Serine/threonine-protein phosphatase (PPP3CB), Gallus gallus

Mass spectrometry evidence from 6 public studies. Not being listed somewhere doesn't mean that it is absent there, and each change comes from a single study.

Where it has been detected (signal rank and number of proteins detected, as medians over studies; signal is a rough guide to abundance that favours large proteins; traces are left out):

• brain; rank 1200 of 6300 (1 study)
• bursa of Fabricius (Gallus gallus with Reticuloendotheliosis virus); rank 2800 of 5600 (1 study)
• DT40 cells; rank 2800 of 5100 (2 studies, 2500 to 3100)
• chondrogenic micromass culture; rank 3500 of 5900 (1 study)

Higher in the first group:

• chondrogenic micromass cultures from chicken embryonic limb bud chondroprogenitor cells | day 15 vs day 1 of chondrogenic culture | 1.6× (n=3)

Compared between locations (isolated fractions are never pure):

• Gallus gallus embryo cells | migrasomes (collagen) vs cell body | 1.4× higher (n=3)